== Nfib – Nuclear factor 1 B-type in Mus musculus ==

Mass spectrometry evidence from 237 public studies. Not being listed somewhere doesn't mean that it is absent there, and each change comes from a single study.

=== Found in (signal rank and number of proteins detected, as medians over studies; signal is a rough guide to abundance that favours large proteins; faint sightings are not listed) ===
- inhibitory forebrain neurons	no. 400 of 3800 (1 study)
- embryonic cerebral cortex	no. 700 of 6200 (2 studies, 660 to 740)
- lung tumor	no. 760 of 4400 (1 study)
- gonadal adipose tissue	no. 1000 of 6400 (1 study)
- tendon	no. 770 of 3600 (1 study)
- cerebellum	no. 1000 of 6300 (6 studies, 430 to 2500)
- spinal cord stem cell cultures	no. 1000 of 4900 (1 study)
- orthotopic ovarian tumor	no. 440 of 930 (1 study)
- large intestine	no. 1300 of 7300 (1 study)
- neural progenitor cells	no. 640 of 1700 (2 studies, 600 to 680)
- neocortex	no. 1200 of 5100 (1 study)
- cardiac outflow tract	no. 1300 of 6200 (1 study)
- small intestine	no. 1300 of 5200 (1 study)
- aorta	no. 1200 of 4400 (3 studies, 970 to 1300)
- paw skin	no. 1600 of 6900 (2 studies, 1400 to 1700)
- LM3 cells	no. 1400 of 5800 (1 study)
- cortical cultures (Mus musculus with Human alphaherpesvirus 1)	no. 1300 of 4100 (1 study)
- dentate gyrus granule cell layer	no. 1200 of 3700 (1 study)
- subcutaneous white adipose tissue	no. 1700 of 7100 (2 studies, 930 to 2500)
- spinal cord neural stem cells	no. 1500 of 5400 (1 study)
- mammary tumor cells	no. 1100 of 2800 (2 studies, 710 to 1600)
- cerebral microvessels	no. 1100 of 2300 (1 study)
- visceral adipose tissue	no. 2200 of 8700 (1 study)
- cortical neurons (Mus musculus with West Nile virus)	no. 1600 of 4800 (1 study)
- subcutaneous adipose tissue	no. 2200 of 8700 (1 study)
- fibroblasts	no. 1700 of 4800 (1 study)
- neural stem cells	no. 1900 of 6500 (2 studies, 1200 to 2600)
- cortical neurons	no. 1900 of 5800 (6 studies, 400 to 4400)
- hepatocytes	no. 1800 of 4900 (2 studies, 760 to 2900)
- hippocampal neurons	no. 2200 of 7300 (2 studies, 1900 to 2600)
- thoracic aorta	no. 2300 of 7900 (1 study)
- lung	no. 2100 of 6300 (15 studies, middle half 1800 to 2700)
- stomach	no. 2300 of 7700 (3 studies, 1300 to 2900)
- type II pneumocytes	no. 1100 of 1600 (1 study)
- forebrain excitatory neurons	no. 1800 of 4700 (1 study)
- midbrain	no. 1900 of 5100 (1 study)
- Neuro-2a cells	no. 2300 of 7200 (2 studies)
- ovary	no. 2500 of 7900 (1 study)
- forebrain	no. 2500 of 7600 (1 study)
- retina	no. 2200 of 6100 (3 studies, 420 to 4900)
- cortical cultures	no. 1900 of 4200 (1 study)
- right atrium	no. 2100 of 5500 (2 studies, 1100 to 3200)
- kidney medullary cells	no. 1900 of 4200 (1 study)
- left atrium	no. 2100 of 5300 (2 studies, 1100 to 3100)
- pancreatic cancer cells	no. 2500 of 7100 (1 study)
- liver endothelial cells	no. 2000 of 4100 (1 study)
- cultured hippocampal neurons	no. 2100 of 4400 (1 study)
- MEF cells	no. 2200 of 5100 (1 study)
- astrocytes	no. 2600 of 6800 (2 studies, 1800 to 3400)
- diaphragm	no. 2500 of 6100 (1 study)
- cardiomyocytes	no. 2400 of 5800 (2 studies, 1700 to 3100)
- skin	no. 1700 of 2700 (3 studies, 1400 to 1800)
- pancreatic epithelial cells	no. 2400 of 5400 (1 study)
- glomerular endothelial cells	no. 2100 of 4000 (1 study)
- dentate gyrus	no. 2100 of 3800 (2 studies, 1300 to 2900)
- muscle-tendon junction	no. 2000 of 3400 (1 study)
- adipose tissue	no. 2800 of 6500 (1 study)
- brown adipose tissue	no. 2500 of 5400 (4 studies, 1800 to 3500)
- lung fibroblasts	no. 3000 of 7100 (1 study)
- Pfa1 cells	no. 2300 of 4100 (1 study)
- mIMCD-3 cells	no. 2500 of 5100 (2 studies, 2100 to 3000)
- podocytes	no. 3100 of 7400 (1 study)
- heart	no. 2500 of 4700 (14 studies, middle half 2000 to 2800)
- neuroblastoma tumor	no. 3300 of 8200 (2 studies, 2600 to 3900)
- liver	no. 2800 of 5700 (47 studies, middle half 2300 to 3300)
- intestinal organoids	no. 2700 of 5300 (2 studies, 2400 to 3000)
- skeletal muscle	no. 2200 of 3700 (5 studies, 1200 to 3100)
- forepaw	no. 2200 of 3500 (1 study)
- 3T3-L1 adipocytes	no. 2000 of 3000 (1 study)
- epididymal white adipose tissue	no. 3000 of 6200 (3 studies, 2400 to 3300)
- liver sinusoidal endothelial cells	no. 3000 of 6500 (1 study)
- quadriceps muscle	no. 2600 of 4700 (2 studies, 2200 to 2900)
- embryonic fibroblasts	no. 3100 of 6600 (14 studies, middle half 1900 to 3900)
- colon (Mus musculus with Citrobacter rodentium)	no. 2600 of 4700 (1 study)
- brain endothelial cells	no. 3100 of 6400 (2 studies, 2400 to 3700)
- KP-1 cells	no. 2300 of 3600 (1 study)
- soleus muscle	no. 2700 of 4900 (4 studies, 1800 to 3400)
- sciatic nerve	no. 3300 of 7000 (3 studies, 3000 to 3600)
- NIH-3T3 cells	no. 3000 of 5700 (5 studies, 2700 to 3700)
- glomerulus	no. 3400 of 7400 (2 studies, 1800 to 5000)
- pancreas	no. 3400 of 7400 (2 studies, 2400 to 4500)
- heart left ventricle	no. 2800 of 5100 (2 studies, 2100 to 3600)
- gastrocnemius muscle	no. 2700 of 4700 (2 studies, 2300 to 3200)
- bEnd.3 cells	no. 2900 of 5300 (2 studies, 2600 to 3200)
- right ventricle	no. 2800 of 4900 (3 studies, 1300 to 3200)
- left ventricle	no. 2800 of 4900 (4 studies, 1400 to 3100)
- kidney	no. 3100 of 6000 (7 studies, 1500 to 4900)
- skin fibroblasts	no. 3000 of 5400 (1 study)
- cortical GFP-negative cells	no. 2900 of 4700 (1 study)
- alveolar type 2 cells	no. 2600 of 3700 (1 study)
- bone marrow	no. 3400 of 6200 (1 study)
- C2C12 cells	no. 3700 of 7200 (1 study)
- cerebral cortex	no. 3700 of 7100 (4 studies, 680 to 5000)
- small cell lung cancer cells	no. 3300 of 5700 (1 study)
- spleen	no. 3800 of 7500 (3 studies, 1500 to 4000)
- Hepa 1-6 cells	no. 4000 of 7800 (1 study)
- hepatoma cells	no. 4300 of 8600 (1 study)
- hippocampus	no. 3800 of 6600 (9 studies, middle half 3200 to 4200)
- E0771 cells	no. 3700 of 6000 (1 study)
- colon epithelial cells	no. 3200 of 4700 (1 study)
- kidney glomerulus	no. 4500 of 8800 (1 study)
- tenocytes	no. 3800 of 6200 (1 study)
- testis	no. 4800 of 9600 (2 studies, 4500 to 5100)
- striatum	no. 4100 of 7000 (2 studies, 2100 to 6100)
- primary neurons	no. 4700 of 9200 (1 study)
- glomeruli	no. 4900 of 9700 (1 study)
- brain	no. 4200 of 7100 (8 studies, middle half 2200 to 4800)
- colon	no. 4700 of 8800 (3 studies, 4500 to 5500)
- dorsal root ganglion	no. 4700 of 8800 (2 studies, 4600 to 4900)
- intestinal epithelial cells	no. 4300 of 7300 (1 study)
- lung adenocarcinoma cells	no. 3800 of 5500 (1 study)
- intestine	no. 4600 of 7800 (2 studies, 3800 to 5400)
- ML-1 cells	no. 4500 of 7000 (1 study)
- kidney tubules	no. 4400 of 6600 (1 study)
- gonadal white adipocytes	no. 5200 of 7600 (1 study)

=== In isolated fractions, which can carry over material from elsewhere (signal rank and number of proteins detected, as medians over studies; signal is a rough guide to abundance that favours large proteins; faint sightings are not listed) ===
- liver, pericentric heterochromatin	no. 510 of 2100 (1 study)

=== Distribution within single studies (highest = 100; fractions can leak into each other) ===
- tendon 100, muscle-tendon junction 14, skeletal muscle 10
- cerebellum 100, hippocampus 34, cerebral cortex 20
- liver 100, kidney 55, brain 50
- lung 100, subcutaneous white adipose tissue 98, gonadal adipose tissue 91, liver 83, down to bone marrow 17
- paw skin 100, sciatic nerve 34, dorsal root ganglion 23, dorsal spinal cord 14
- fractions of neural stem cells: nucleus 100, whole 24, cytosol 18
- cerebellum 100, hippocampus 43, septum 34, frontal cortex 30, down to tectum 22

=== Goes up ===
- rd10 (vehicle-treated) vs normal C57BL/6J — neural retina of mice at postnatal day 18 — 1.8-fold (n=4)
- zygotene vs leptotene spermatocytes — sorted male germ cells from mouse testis — 1.7-fold (n=3)

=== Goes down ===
- 4 weeks vs 1 week of age — brain of C57BL/6J mice — 2.5-fold (n=9)
- medium from Atg7 knockout adipocytes vs medium from wild type adipocytes, both on high-fat diet — medium conditioned for 24 h by gonadal white adipose tissue adipocytes from high-fat-diet-fed mice — 2-fold (n=4)
- differentiated enterocyte-like state (Wnt inhibition with IWP-2) vs crypt-like state (Wnt stimulation with CHIR99021) — mini-gut organoids grown from mouse Lgr5+ intestinal stem cells in Matrigel — 1.8-fold (n=3)
- differentiated (Wnt inhibition, IWP-2) vs crypt-like (Wnt stimulation, CHIR99021) — mini-gut organoids grown in Matrigel from mouse Lgr5+ intestinal stem cells — 1.8-fold (n=3)
- hepatocyte Tsc1 knockout with RagA GTP vs wild type — livers of adult female mice after 24 h fasting — 1.4-fold (n=4)
- liver-specific Lonp1 knockout vs wild type — liver of mice — 1.7-fold (n=3)
- P0 vs E17 — neocortex lysate of CD-1 mice — 2-fold (n=3)
- 24 h 2D culture of primary hepatocytes vs whole liver — primary hepatocytes isolated from liver of adult male C57BL/6NTac mice and 2D-cultured vs liver of adult male C57BL/6NTac mice — quantified only in Liver (n=8)
- imiquimod with vehicle gel vs vehicle gel only — back skin of adult mice — 2.8-fold (n=6)

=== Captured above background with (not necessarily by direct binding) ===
- EdU pulse vs DMSO control, harvested immediately — streptavidin pull-downs of EdU-labelled DNA-bound proteins from murine polyomavirus-infected C57 mouse embryonic fibroblasts — 9.4-fold (n=5)

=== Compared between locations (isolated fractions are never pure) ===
- brain capillary fraction vs whole brain lysate — Mus musculus — 2.3-fold higher (n=4)
- isolated brain endothelial cells vs full brain tissue — Mus musculus — 4.2-fold higher (n=4)
- cerebellum vs frontal cortex — Mus musculus — 3.2-fold higher (n=8)
- GFP-positive interneurons vs GFP-negative cells, both from sham mice — Mus musculus — 4.3-fold higher (n=6)
- GFP-positive interneurons vs GFP-negative cells, both sham — Mus musculus — 2.7-fold higher (n=6)
- dentate gyrus granule cells vs CA pyramidal cells — Mus musculus — 9.9-fold higher (n=2)
- kidney vs liver, ZT4 — Mus musculus nuclear extract — 3.4-fold lower (n=3)
- kidney vs liver, ZT7 — Mus musculus nuclear extract — 2.8-fold lower (n=3)
- kidney vs liver, ZT10 — Mus musculus nuclear extract — 2.6-fold lower (n=3)
- pericentric heterochromatin vs whole nuclei, liver — Mus musculus liver — 16-fold higher (n=3)
- liver vs brain — Mus musculus — 2-fold higher (n=2)
- mesangial cells vs endothelial cells — Mus musculus — 2.4-fold lower (n=5)
- nucleus vs whole cell input — mouse neural stem cells — 4-fold higher (n=4)
- nucleus vs cytosol — mouse neural stem cells — 5.5-fold higher (n=4)
- tendon vs central muscle — soleus muscle of mice, dissected into parts — 9.2-fold higher (n=4)

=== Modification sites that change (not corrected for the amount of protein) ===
- S194 phosphorylation (P97863): 32 °C vs 37 °C, both in 350 mOsm/l medium — quiescent primary lung fibroblasts from mice, grown to confluence in culture — 1.5-fold higher (n=2)
- S264 phosphorylation (P97863): BCNU and auranofin (2 h) vs untreated, both stimulated with insulin — 3T3-L1 adipocytes differentiated in culture from fibroblasts — 3.3-fold higher (n=4)
- S264 phosphorylation (P97863): HBSS starvation (1 h) vs fed DMEM, in ULK1-re-expressing cells — ULK1/ULK2 double knockout mouse embryonic fibroblasts — 1.8-fold lower (n=5)
- S264 phosphorylation (P97863): AgRP neuron-activating transgene vs control genotype, both with intact Npy, 4 h stimulation — liver of mice — 2.6-fold lower (n=6)
- S264 phosphorylation (P97863): day 3 vs day 1 after plating, wild-type Erk1 — mouse NIH3T3 cell clones stably expressing human Erk1 — 12-fold higher (n=3)
- S265 phosphorylation (P97863): BCNU and auranofin (2 h) vs untreated, both stimulated with insulin — 3T3-L1 adipocytes differentiated in culture from fibroblasts — 2.9-fold higher (n=4)
- S265 phosphorylation (P97863): dexamethasone vs untreated, both unstimulated — mouse 3T3-L1 adipocytes differentiated in culture — 2.1-fold lower (n=4)
- S265 phosphorylation (P97863): HBSS starvation (1 h) vs fed DMEM, in ULK1-re-expressing cells — ULK1/ULK2 double knockout mouse embryonic fibroblasts — 1.6-fold lower (n=5)
- S284 and/or S295 phosphorylation (P97863): 32 °C vs 37 °C, both in 350 mOsm/l medium — quiescent primary lung fibroblasts from mice, grown to confluence in culture — 1.6-fold higher (n=2)
- S292 phosphorylation (P97863): BCNU and auranofin (2 h) vs untreated, both without insulin — 3T3-L1 adipocytes differentiated in culture from fibroblasts — 8.1-fold higher (n=4)
- S295 phosphorylation (P97863): dexamethasone vs untreated, both insulin-stimulated — mouse 3T3-L1 adipocytes differentiated in culture — 1.8-fold lower (n=4)
- S295 phosphorylation (P97863): enalapril and metoprolol vs saline, in sham-operated mice — left ventricle tissue of adult mice — 3.2-fold higher (n=6)
- S295 phosphorylation (P97863): Fgfr2 lacking exon 18 fused to Bicc1 vs full-length Fgfr2 fused to Bicc1 — mouse NMuMG mammary epithelial cells stably expressing the indicated construct — 1.5-fold lower (n=3)
- S312 phosphorylation (P97863): HBSS starvation (1 h) vs fed DMEM, in ULK1-re-expressing cells — ULK1/ULK2 double knockout mouse embryonic fibroblasts — 1.6-fold lower (n=5)
- S328 phosphorylation (P97863): dexamethasone vs untreated, both insulin-stimulated — mouse 3T3-L1 adipocytes differentiated in culture — 1.7-fold lower (n=4)
- S328 phosphorylation (P97863): dexamethasone vs untreated, both unstimulated — mouse 3T3-L1 adipocytes differentiated in culture — 1.7-fold lower (n=4)
- S333 phosphorylation (P97863): insulin (100 nM, 10 min) vs no insulin, in control cells — mouse 3T3-L1 adipocytes differentiated in culture — 1.8-fold higher (n=6)
- S333 phosphorylation (P97863): insulin (100 nM, 10 min) vs no insulin, in MPQ-treated cells — mouse 3T3-L1 adipocytes differentiated in culture — 1.6-fold higher (n=4)
- S333 phosphorylation (P97863): chronic insulin vs untreated, both insulin-stimulated — mouse 3T3-L1 adipocytes differentiated in culture — 2-fold lower (n=4)
- S333 phosphorylation (P97863): dexamethasone vs untreated, both insulin-stimulated — mouse 3T3-L1 adipocytes differentiated in culture — 2-fold lower (n=4)
- S333 phosphorylation (P97863): dexamethasone vs untreated, both unstimulated — mouse 3T3-L1 adipocytes differentiated in culture — 1.8-fold lower (n=4)
- S487 phosphorylation (P97863): 450 mOsm/l medium vs 350 mOsm/l control, both at 37 °C — quiescent primary lung fibroblasts from mice, grown to confluence in culture — 1.6-fold lower (n=2)
- T327 phosphorylation (P97863): 32 °C vs 37 °C, both in 350 mOsm/l medium — quiescent primary lung fibroblasts from mice, grown to confluence in culture — 1.4-fold higher (n=2)
- Y290 phosphorylation (P97863): dexamethasone vs untreated, both insulin-stimulated — mouse 3T3-L1 adipocytes differentiated in culture — 3-fold lower (n=4)
- Y290 phosphorylation (P97863): dexamethasone vs untreated, both unstimulated — mouse 3T3-L1 adipocytes differentiated in culture — 4.3-fold lower (n=4)